Effect of 2-day flooding on root and hypocotyl proteins of a flooding-tolerant soybean mutant line (rows 1–342 of 685)

A flooding-tolerant soybean line was obtained by gamma-ray mutagenesis of the cultivar Enrei and crossed back to Enrei. Its 2-day-old seedlings were submerged for 2 days and compared with unflooded seedlings of the same line. Roots with hypocotyls were analysed. Submergence deprives roots of oxygen and induces fermentation.

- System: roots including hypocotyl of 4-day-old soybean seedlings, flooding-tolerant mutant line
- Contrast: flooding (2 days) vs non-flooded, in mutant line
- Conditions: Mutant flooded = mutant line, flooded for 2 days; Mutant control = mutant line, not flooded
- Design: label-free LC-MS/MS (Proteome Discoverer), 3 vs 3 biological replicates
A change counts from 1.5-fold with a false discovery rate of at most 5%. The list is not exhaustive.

Of 5480 proteins compared, 294 were higher and 391 lower in “Mutant flooded” than in “Mutant control”.

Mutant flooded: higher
- C6T390 (Uncharacterized protein) — 650×
- LOC100783318 (Alcohol dehydrogenase 1) — 110×
- LOC100797544 (Lectin_legB domain-containing protein) — 55×
- LOC100794816 (Fe2OG dioxygenase domain-containing protein) — 50×
- LOC100776332 (Pyruvate decarboxylase) — 49×
- MMP2 (ZnMc domain-containing protein) — 44×
- LOC121175278 (LRRNT_2 domain-containing protein) — 39×
- LOC100814871 (DUF3700 domain-containing protein) — 16×
- LOC100780697 (DUF3700 domain-containing protein) — 16×
- LOC100803436 (Rhodanese domain-containing protein) — 15×
- C6T2R5 (RNase H domain-containing protein) — 13×
- GLYMA_14G211300 (Usp domain-containing protein) — 13×
- LOC100800668 (PKS_ER domain-containing protein) — 12×
- MAT1 (Maturation protein) — 11×
- C6TCK6 (REF/SRPP-like protein) — 10×
- LOC100527260 (Uncharacterized protein) — 10×
- LOC100809874 (t-SNARE coiled-coil homology domain-containing protein) — 9.5×
- LOC100785795 (Altered inheritance of mitochondria protein 32) — 9.5×
- LOC547601 (DUF3700 domain-containing protein) — 8.7×
- LOC100787962 (DUF1681 domain-containing protein) — 8.4×
- LOC100807687 (AMP-binding domain-containing protein) — 8.3×
- LOC100795376 (Smg4_UPF3 domain-containing protein) — 7.5×
- GLYMA_11G149900 (Ataxin-2 C-terminal domain-containing protein) — 7×
- LOC100787315 (Pyruvate decarboxylase) — 6.7×
- LOC100787992 (26S proteasome regulatory subunit RPN11) — 6.5×
- A0A024BT07 (Acyl-[acyl-carrier-protein] desaturase) — 6.5×
- C6TB96 (Uncharacterized protein) — 6.4×
- GLYMA_04G240800 (Alcohol dehydrogenase 1) — 6.3×
- PM39 (Low-temperature-induced 65 kDa protein) — 6.2×
- LOC100814721 (Rhamnogalacturonan endolyase) — 6.1×
- LOC100813040 (TPR_REGION domain-containing protein) — 5.7×
- GLYMA_15G073200 (Stress-related protein) — 5.7×
- LOC100798134 (Glucose-6-phosphate isomerase) — 5.5×
- LOC100789796 (Arf-GAP domain-containing protein) — 5.3×
- LOC100811003 (Heat shock 70 kDa protein, mitochondrial) — 5.3×
- GLYMA_07G096000 (non-specific serine/threonine protein kinase) — 5×
- LOC100527768 (Histone H2A) — 5×
- LOC100808939 (Acetate--CoA ligase) — 4.9×
- gGmpm9 (Maturation protein) — 4.7×
- pGmPM18 (35 kDa seed maturation protein) — 4.6×
- LOC100787296 (DNA polymerase V) — 4.6×
- LOC100817128 (Uncharacterized protein) — 4.4×
- LOC100809706 (Peptidase A1 domain-containing protein) — 4.3×
- GLYMA_10G176400 (SHSP domain-containing protein) — 4.2×
- LOC100818156 (CBS domain-containing protein) — 4.2×
- GLYMA_17G015400 (Cytochrome P450 77A3) — 4.2×
- LOC100820623 (Methyltransferase) — 4.1×
- LOC100527204 (WD_REPEATS_REGION domain-containing protein) — 4×
- LOC100306615 (ANK_REP_REGION domain-containing protein) — 3.9×
- LOC100776296 (Expansin-like B1) — 3.8×
- LOC100807221 (Peptidase A1 domain-containing protein) — 3.8×
- GLYMA_14G055200 (Ataxin-2 C-terminal domain-containing protein) — 3.8×
- LOC100785689 (CBS domain-containing protein) — 3.8×
- GLYMA_11G153800 (Annexin) — 3.7×
- LOC100803925 (Phosphopyruvate hydratase) — 3.7×
- GSTL1 (Lambda class glutathione S-transferase) — 3.6×
- LOC100786356 (Uncharacterized protein) — 3.6×
- HIR1 (PHB domain-containing protein) — 3.6×
- GLYMA_07G043600 (SHSP domain-containing protein) — 3.5×
- LOC100782747 (Pyruvate decarboxylase) — 3.5×
- LOC100809553 (Pyruvate decarboxylase) — 3.5×
- LOC100784396 (PB1 domain-containing protein) — 3.5×
- LOC100793371 (Sucrose synthase) — 3.5×
- PM24 (Seed maturation protein PM24) — 3.5×
- GLYMA_02G028400 (Uncharacterized protein) — 3.5×
- LOC100305594 (Usp domain-containing protein) — 3.4×
- LOC100780246 (NmrA domain-containing protein) — 3.4×
- LOC100792837 (Importin N-terminal domain-containing protein) — 3.4×
- LOC100820008 (ATP-dependent Clp protease proteolytic subunit) — 3.3×
- LOC100794117 (Uncharacterized protein) — 3.3×
- LOC100789053 (Pyruvate decarboxylase) — 3.3×
- LOC100802045 (Sucrose synthase) — 3.3×
- C6SVM2 (Dehydrin) — 3.3×
- P04670 (Uricase-2 isozyme 1) — 3.2×
- LOC100799342 (HMA domain-containing protein) — 3.2×
- LOC100794184 (Uncharacterized protein) — 3.1×
- GLYMA_04G054400 (SHSP domain-containing protein) — 3.1×
- LOC100792835 (Glutamine--fructose-6-phosphate transaminase (isomerizing)) — 3.1×
- LOC100777195 (Inhibitor I9 domain-containing protein) — 3×
- LOC100785514 (Fe2OG dioxygenase domain-containing protein) — 3×
- GLYMA_01G159000 (Rab proteins geranylgeranyltransferase component) — 3×
- LOC100813817 (Uncharacterized protein) — 3×
- GLYMA_17G222800 (3-hydroxyisobutyryl-CoA hydrolase) — 3×
- LOC100792113 (BSD domain-containing protein) — 2.9×
- LOC100803824 (AAA domain-containing protein) — 2.9×
- LOC100792529 (USP domain-containing protein) — 2.9×
- GLYMA_04G238000 (RRM domain-containing protein) — 2.9×
- C6TEE9 (Protein CDI) — 2.9×
- GLYMA_13G176000 (SHSP domain-containing protein) — 2.8×
- LOC100776979 (Symplekin) — 2.8×
- C6K8D1 (Seed biotinylated protein 68 kDa isoform) — 2.7×
- GLYMA_14G075800 (GYF domain-containing protein) — 2.7×
- LOC100783833 (SEC7 domain-containing protein) — 2.7×
- LOC100791970 (THO1-MOS11 C-terminal domain-containing protein) — 2.7×
- GLYMA_12G013100 (SHSP domain-containing protein) — 2.6×
- LOC100808507 (Protein kinase domain-containing protein) — 2.6×
- LOC100777000 (UBX domain-containing protein) — 2.6×
- LOC100801918 (Alcohol dehydrogenase 1) — 2.6×
- GLYMA_07G152800 (Importin N-terminal domain-containing protein) — 2.6×
- LOC100817424 (Starch synthase, chloroplastic/amyloplastic) — 2.6×
- LOC100037476 (Starch synthase, chloroplastic/amyloplastic) — 2.5×
- SNAP14 (Uncharacterized protein) — 2.5×
- C6TNN5 (ZnMc domain-containing protein) — 2.5×
- LOC100816435 (THO1-MOS11 C-terminal domain-containing protein) — 2.5×
- LOC100799195 (Fe2OG dioxygenase domain-containing protein) — 2.4×
- LOC100815152 (AP-1 complex subunit gamma) — 2.4×
- LOC100797018 (Peptidase A1 domain-containing protein) — 2.4×
- LOC100779904 (Histone H4) — 2.4×
- LOC100786618 (Late embryogenesis abundant protein ECP63-like domain-containing protein) — 2.3×
- LOC100787663 (Phosphopyruvate hydratase) — 2.3×
- PM21 (Seed maturation protein PM21) — 2.3×
- GmPM13 (Ca+2-binding EF hand protein) — 2.3×
- GLYMA_13G261400 (Lactamase_B domain-containing protein) — 2.3×
- LOC100790934 (Phytanoyl-CoA dioxygenase) — 2.3×
- LOC100500307 (SHSP domain-containing protein) — 2.3×
- LOC100789910 (Arf-GAP domain-containing protein) — 2.2×
- LOC100527357 (Usp domain-containing protein) — 2.2×
- GLYMA_01G209400 (40S ribosomal protein S30) — 2.2×
- LOC100807195 (MORF/ORRM1/DAG-like MORF domain-containing protein) — 2.2×
- C6T1S9 (Signal recognition particle 14 kDa protein) — 2.2×
- LOC100800911 (Caffeoyl-CoA O-methyltransferase) — 2.2×
- PM22 (Seed maturation protein PM22) — 2.2×
- LOC100500475 (SHSP domain-containing protein) — 2.2×
- LOC100527275 (Ribosomal protein L19) — 2.1×
- GLYMA_12G088300 (Poly [ADP-ribose] polymerase) — 2.1×
- LOC100787805 (H(+)-exporting diphosphatase) — 2.1×
- GLYMA_06G078500 (Proteasome subunit beta) — 2.1×
- LOC100809851 (tRNA-binding domain-containing protein) — 2.1×
- LOC100792416 (EF-hand domain-containing protein) — 2.1×
- GLYMA_11G208000 (Uncharacterized protein) — 2.1×
- LOC100500562 (Trm112p-like protein) — 2×

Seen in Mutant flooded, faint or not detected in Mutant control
- LOC100781226 (Uncharacterized protein) — 3/3 replicates
- LOC100812548 (H(+)-exporting diphosphatase) — 3/3 replicates
- LOC100818880 (Ribosomal protein L19) — 3/3 replicates
- pgip2 (Polygalacturonase inhibiting protein) — 3/3 replicates
- C6TDV4 (LRRNT_2 domain-containing protein) — 3/3 replicates
- LOC100812268 (Miraculin) — 3/3 replicates
- C6TKX3 (Vesicle-associated membrane protein 727) — 3/3 replicates
- LOC100776147 (Bifunctional fucokinase/fucose pyrophosphorylase) — 3/3 replicates
- LOC100792077 (Acyl-activating enzyme 1, peroxisomal) — 3/3 replicates
- LOC100814445 (RING-type domain-containing protein) — 3/3 replicates
- LOC100812980 (Exocyst subunit Exo70 family protein) — 3/3 replicates
- GLYMA_06G032600 (GYF domain-containing protein) — 3/3 replicates
- LOC100787890 (Translocase of chloroplast) — 3/3 replicates
- LOC100778611 (Methyltransferase) — 3/3 replicates
- LOC100786120 (Splicing factor 3A subunit 1) — 3/3 replicates
- LOC100816734 (Ribosomal protein L19) — 3/3 replicates
- LOC100801407 (ATP citrate synthase) — 3/3 replicates
- CRK70 (Cysteine-rich receptor-like protein kinase 29) — 3/3 replicates
- GLYMA_09G068000 (Uncharacterized protein) — 3/3 replicates
- LOC100817254 (Arf-GAP domain-containing protein) — 3/3 replicates
- LOC100810655 (ALOG domain-containing protein) — 3/3 replicates
- LOC100797095 (Protein kinase domain-containing protein) — 3/3 replicates
- LOC106795490 (BED-type domain-containing protein) — 3/3 replicates
- LOC100792620 (Amino_oxidase domain-containing protein) — 3/3 replicates
- LOC100779051 (Early nodulin-93-like) — 3/3 replicates
- LOC100820567 (ZF-HD dimerization-type domain-containing protein) — 3/3 replicates
- C6T2W1 (SHSP domain-containing protein) — 3/3 replicates
- GLYMA_19G169500 (WD_REPEATS_REGION domain-containing protein) — 3/3 replicates
- GLYMA_12G038600 (Kinesin motor domain-containing protein) — 3/3 replicates
- GLYMA_06G082700 (Uncharacterized protein) — 3/3 replicates
- LOC100794881 (RRM domain-containing protein) — 3/3 replicates
- LOC100797261 (Splicing factor 3A subunit 1) — 3/3 replicates
- LOC100306259 (Uncharacterized protein) — 3/3 replicates

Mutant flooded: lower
- LOC100816809 (Glycosyltransferase) — 1000×
- GLYMA_11G119500 (MFS domain-containing protein) — 250×
- GLYMA_17G250400 (tRNA 4-demethylwyosine synthase (AdoMet-dependent)) — 56×
- GLYMA_15G186100 (CMP/dCMP-type deaminase domain-containing protein) — 53×
- LOC100794137 (PlsC domain-containing protein) — 19×
- C6TKJ2 (Xyloglucan endotransglucosylase/hydrolase) — 14×
- LOC100797124 (ABC transporter B family member 19) — 14×
- LOC100799654 (Subtilisin-like protease) — 14×
- LOC100791643 (FAS1 domain-containing protein) — 11×
- LOC100791645 (glucomannan 4-beta-mannosyltransferase) — 11×
- LOC102662136 (Dentin sialophosphoprotein-like) — 11×
- LOC100787350 (ThiC-associated domain-containing protein) — 10×
- LOC100784402 (Protein kinase domain-containing protein) — 10×
- GLYMA_09G018500 (Endoglucanase) — 9.3×
- C6TD22 (Glyco_hydro_19_cat domain-containing protein) — 8.9×
- LOC100527283 (Glutathione peroxidase) — 8.8×
- LOC100795809 (Cellulose synthase) — 8.6×
- LOC100796818 (Peptidase A1 domain-containing protein) — 7.9×
- LOC100791365 (ABC transporter domain-containing protein) — 7.7×
- LOC100780618 (ABC transporter B family member 19) — 7.7×
- LOC100820194 (Uncharacterized protein) — 7.6×
- LOC100791245 (Peptidase A1 domain-containing protein) — 6.8×
- PAL2 (Phenylalanine ammonia-lyase) — 6.6×
- LOC100800844 (Malic enzyme) — 6.3×
- LOC100527026 (Omega-hydroxypalmitate O-feruloyl transferase) — 6.2×
- LOC100820207 (RNA helicase) — 6.2×
- LOC100800956 (FAS1 domain-containing protein) — 5.9×
- LOC100798507 (Phosphatidylinositol-specific phospholipase C X domain-containing protein) — 5.8×
- LOC100793808 (Subtilisin-like protease) — 5.7×
- Prx2b (Peroxidase) — 5.7×
- GLYMA_17G254900 (Cysteine proteinase) — 5.5×
- LOC100819691 (Lipase_GDSL domain-containing protein) — 5.3×
- LOC100783637 (WD_REPEATS_REGION domain-containing protein) — 5.2×
- LOC100818799 (3-ketoacyl-CoA synthase) — 5×
- LOC100813552 (Fumarate hydratase) — 5×
- LOC100793289 (Endoglucanase) — 4.9×
- LOC100808736 (Methionine gamma lyase 1) — 4.8×
- LOC100819368 (Transmembrane 9 superfamily member) — 4.7×
- LOC100820475 (Uncharacterized protein) — 4.7×
- LOC100816199 (BTB/POZ domain-containing protein NPY2) — 4.7×
- GLYMA_19G106800 (Glyceraldehyde-3-phosphate dehydrogenase) — 4.5×
- LOC100780358 (BAHD acyltransferase DCR) — 4.4×
- C6TH72 (Fe2OG dioxygenase domain-containing protein) — 4.3×
- PHR3 (HTH myb-type domain-containing protein) — 4.3×
- GLYMA_10G046100 (Pectate lyase) — 4.3×
- odc1 (Ornithine decarboxylase) — 4.1×
- CYP81E11 (Cytochrome P450 monooxygenase CYP81E11) — 4.1×
- LOC100813856 (SAM-dependent MTase RsmB/NOP-type domain-containing protein) — 4×
- CYP14 (Peptidyl-prolyl cis-trans isomerase) — 4×
- GLYMA_10G242600 (Sulfate adenylyltransferase) — 3.9×
- GLYMA_14G177600 (Phytocyanin domain-containing protein) — 3.8×
- LOC100812530 (Methyltransferase) — 3.8×
- LOC100818121 (LEA_2 domain-containing protein) — 3.8×
- GLYMA_10G017500 (DUF538 domain-containing protein) — 3.8×
- GLYMA_02G064700 (Chlorophyll a-b binding protein, chloroplastic) — 3.7×
- LOC100813414 (Lipase_GDSL domain-containing protein) — 3.7×
- SEOS (Sieve element occlusion s) — 3.7×
- LOC100808683 (Glyco_hydro_19_cat domain-containing protein) — 3.7×
- GLYMA_18G271200 (Protein kinase domain-containing protein) — 3.7×
- LOC100806069 (Glycosyltransferase) — 3.7×
- LOC100500034 (FAS1 domain-containing protein) — 3.6×
- LOC100809289 (Vacuolar protein sorting-associated protein 35) — 3.5×
- LOC100786800 (FAD-binding PCMH-type domain-containing protein) — 3.5×
- LOC100785622 (Tubulin alpha chain) — 3.5×
- CYP83E8 (Cytochrome P450 monooxygenase CYP83E8) — 3.5×
- LOC100818805 (Uncharacterized protein) — 3.5×
- LOC100798264 (Uncharacterized protein) — 3.5×
- LOC100798193 (Cellulose synthase) — 3.5×
- C6TL20 (Lipase_GDSL domain-containing protein) — 3.5×
- LOC100791675 (Legumain prodomain domain-containing protein) — 3.4×
- LOC100810567 (Cellulose synthase) — 3.4×
- LOC100793361 (ABC-type xenobiotic transporter) — 3.4×
- LOC100812743 (Uncharacterized protein) — 3.4×
- LOC100499700 (Remorin) — 3.3×
- LOC100804807 (ABC-type xenobiotic transporter) — 3.3×
- GLYMA_02G068900 (Xyloglucan endotransglucosylase/hydrolase) — 3.3×
- LOC100785539 (Geranylgeranyl pyrophosphate synthase) — 3.3×
- LOC100815496 (zinc_ribbon_10 domain-containing protein) — 3.2×
- GLYMA_13G212700 (Procollagen-proline 4-dioxygenase) — 3.2×
- 4CL1 (4-coumarate:coenzyme A ligase) — 3.2×
- A0A024FRX1 (Glycosyltransferase) — 3.2×
- LOC100784849 (Peptidase A1 domain-containing protein) — 3.2×
- LOC100809394 (UDP-glucose 4-epimerase) — 3.2×
- LOC100793680 (Tobamovirus multiplication protein 2A) — 3.1×
- LOC100778716 (Cysteine proteinase) — 3.1×
- LOC100305404 (NAK-type protein kinase) — 3.1×
- LOC100794515 (Cellulose synthase) — 3.1×
- LOC100810418 (Uncharacterized protein) — 3.1×
- LOC100500630 (Pyrrolidone-carboxylate peptidase) — 3.1×
- LOC100778124 (Glycosyltransferase family 92 protein) — 3.1×
- LOC100785788 (GH18 domain-containing protein) — 3.1×
- LOC100789913 (Expansin) — 3.1×
- LOC100792085 (PABS domain-containing protein) — 3×
- LOC100818575 (FAS1 domain-containing protein) — 3×
- LOC100779565 (Cysteine proteinase) — 3×
- LOC100791502 (Flavonoid 3'-monooxygenase) — 3×
- LOC100799887 (Uncharacterized protein) — 3×
- LOC100811678 (BAT2 N-terminal domain-containing protein) — 3×
- PGM (Phosphoglycerate mutase-like protein) — 2.9×
- LOC100811200 (t-SNARE coiled-coil homology domain-containing protein) — 2.9×
- GLYMA_09G146700 (BAG domain-containing protein) — 2.9×
- LOC100806160 (EF-hand domain-containing protein) — 2.9×
- GLYMA_08G179600 (Peroxidase) — 2.9×
- LOC100815779 (COBRA-like protein) — 2.9×
- GLYMA_17G235300 (AB hydrolase-1 domain-containing protein) — 2.9×
- LOC100527135 (MPN domain-containing protein) — 2.9×
- LOC100804055 (Endoglucanase) — 2.9×
- LOC100803941 (Uncharacterized protein) — 2.9×
- LOC100805730 (Carboxypeptidase) — 2.8×
- LOC100779122 (Xyloglucan endotransglucosylase/hydrolase) — 2.8×
- LOC100808863 (Cytochrome b561 and DOMON domain-containing protein) — 2.8×
- LOC100306092 (Uncharacterized protein) — 2.8×
- LOC100815385 (V-SNARE domain-containing protein) — 2.8×
- GLYMA_09G023000 (Peroxidase) — 2.8×
- LOC100820075 (Shikimate O-hydroxycinnamoyltransferase) — 2.7×
- LOC100815598 (COP1-interacting protein 7) — 2.7×
- LOC100801342 (IPPc domain-containing protein) — 2.7×
- PIP2-3 (Uncharacterized protein) — 2.7×
- LOC100813544 (Filament-like plant protein 4) — 2.6×
- GLYMA_16G008600 (Flavonoid 3'-monooxygenase) — 2.6×
- GMP2 (NTP_transferase domain-containing protein) — 2.6×
- GLYMA_19G041400 (PMR5N domain-containing protein) — 2.6×
- LOC100801063 (O-fucosyltransferase family protein) — 2.6×
- LOC100778981 (Pectate lyase superfamily protein domain-containing protein) — 2.6×
- LOC100814262 (Cellulose synthase) — 2.6×
- LOC100814484 (RRM domain-containing protein) — 2.6×
- LOC100807863 (Ycf54-like protein) — 2.6×
- GLYMA_16G217300 (Uncharacterized protein) — 2.6×
- LOC100786707 (CRAL-TRIO domain-containing protein) — 2.5×
- LOC100818529 (Pectate lyase superfamily protein domain-containing protein) — 2.5×
- GLYMA_18G279800 (PMR5N domain-containing protein) — 2.5×
- A8HTK0 (Thioredoxin h1) — 2.5×

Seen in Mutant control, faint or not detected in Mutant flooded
- LOC100778237 (Xyloglucan endotransglucosylase/hydrolase) — 3/3 replicates
- LOC100802752 (glucomannan 4-beta-mannosyltransferase) — 3/3 replicates
- C6TKY7 (Str_synth domain-containing protein) — 3/3 replicates
- LOC100815413 (Subtilisin-like protease) — 3/3 replicates
- GLYMA_09G080100 (CMP/dCMP-type deaminase domain-containing protein) — 3/3 replicates
- LOC100794038 (t-SNARE coiled-coil homology domain-containing protein) — 3/3 replicates
- odc2 (Ornithine decarboxylase) — 3/3 replicates
- LOC100783162 (Cellulose synthase) — 3/3 replicates
- GLYMA_03G181600 (Phenylalanine ammonia-lyase) — 3/3 replicates
- GLYMA_03G144500 (Uncharacterized protein) — 3/3 replicates
- LOC100775478 (Uncharacterized protein) — 3/3 replicates
- LOC100778886 (ALOG domain-containing protein) — 3/3 replicates
- LOC100816705 (Uncharacterized protein) — 3/3 replicates
- LOC100777735 (Exocyst subunit Exo70 family protein) — 3/3 replicates
- LOC100781147 (PPR_long domain-containing protein) — 3/3 replicates
- LOC100782700 (Metal-nicotianamine transporter YSL6) — 3/3 replicates
- LOC100810568 ((1->3)-beta-glucan endohydrolase) — 3/3 replicates
- A0A024FRL5 (Glycosyltransferase) — 3/3 replicates
- GLYMA_02G310900 (SSD domain-containing protein) — 3/3 replicates
- LOC100779735 (Long-chain-fatty-acid--CoA ligase) — 3/3 replicates
- LOC100794221 (Glycosyltransferase) — 3/3 replicates
- LOC100790998 (Thaumatin-like protein) — 3/3 replicates
- LOC100802339 (Equilibrative nucleoside transporter 1) — 3/3 replicates
- GLYMA_07G206200 (Mitogen-activated protein kinase) — 3/3 replicates
- C6TK45 (Uncharacterized protein) — 3/3 replicates
- GLYMA_14G218800 (Phosphotransferase) — 3/3 replicates
- LOC100789659 (t-SNARE coiled-coil homology domain-containing protein) — 3/3 replicates
- LOC100775898 (Pectinesterase) — 3/3 replicates
- C6TEQ7 (Lipase_GDSL domain-containing protein) — 3/3 replicates
- GLYMA_08G230600 (BURP domain-containing protein) — 3/3 replicates
- LOC100818714 (ABC-type xenobiotic transporter) — 3/3 replicates
- LOC100815887 (3-ketoacyl-CoA synthase) — 3/3 replicates
- LOC100788817 (Conserved oligomeric Golgi complex subunit 1) — 3/3 replicates
- C6SXG7 (NAD(P)H dehydrogenase (quinone)) — 3/3 replicates
- LOC100786478 (ThiC-associated domain-containing protein) — 3/3 replicates
- LOC100807606 (GBF-interacting protein 1 N-terminal domain-containing protein) — 3/3 replicates
- C6TN54 (Uncharacterized protein) — 3/3 replicates
- LOC100779748 (CULLIN_2 domain-containing protein) — 3/3 replicates
- LOC100792975 (Filament-like plant protein 7) — 3/3 replicates
- LOC100791316 (RING-type domain-containing protein) — 3/3 replicates
- GLYMA_15G043600 (non-specific serine/threonine protein kinase) — 3/3 replicates
- LOC100796614 (ATP-dependent 6-phosphofructokinase) — 3/3 replicates
- LOC100797431 (TOG domain-containing protein) — 3/3 replicates
- GLYMA_17G260100 (PKS_ER domain-containing protein) — 3/3 replicates
- LOC100799486 (Flavin-containing monooxygenase) — 3/3 replicates
- LOC100818172 (BAT2 N-terminal domain-containing protein) — 3/3 replicates

Fermentation enzymes are strongly induced, with alcohol dehydrogenase 1 up about 107-fold and pyruvate decarboxylase up about 49-fold. Cell wall synthesis and remodelling proteins fall, including cellulose synthase, xyloglucan endotransglucosylase, glucomannan mannosyltransferase and phenylalanine ammonia-lyase. Much of this response is shared with flooded wild-type seedlings. The study instead links tolerance to endoplasmic reticulum folding proteins, with calreticulin and glycoproteins rising under flooding only in the mutant, and to a milder rise in alcohol dehydrogenase activity and less cell death than in the wild type.